== Glycine max LOC100800029 – Plastid lipid-associated protein/fibrillin conserved domain-containing protein ==

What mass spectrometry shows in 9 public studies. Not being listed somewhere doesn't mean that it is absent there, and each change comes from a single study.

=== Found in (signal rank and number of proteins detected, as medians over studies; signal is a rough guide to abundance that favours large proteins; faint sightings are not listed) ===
tempeh (microbial community with Glycine max) | #55 of 1100 (1 study)
tofu | #170 of 1300 (1 study)
alternative protein food | #660 of 4300 (1 study)
seed | #830 of 3500 (1 study)
leaf (Glycine max with Tetranychus urticae) | #530 of 840 (1 study)
miso (microbial community with Glycine max) | #660 of 1200 (1 study)
radicle | #1200 of 3100 (1 study)
leaf | #990 of 1900 (3 studies, 770 to 1900)
root | #2300 of 5500 (1 study)

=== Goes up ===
leaves of soybean plants (Glycine max) | Tetranychus urticae infestation (21 days) vs not infested | 4.4x (n=3)
radicles of germinating soybean seeds | 50 mM CaCl2 vs water | 1.9x (n=3)

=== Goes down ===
first trifoliate leaves of soybean (Williams 82) seedlings grown hydroponically | low phosphate vs high phosphate | 1.6x (n=3)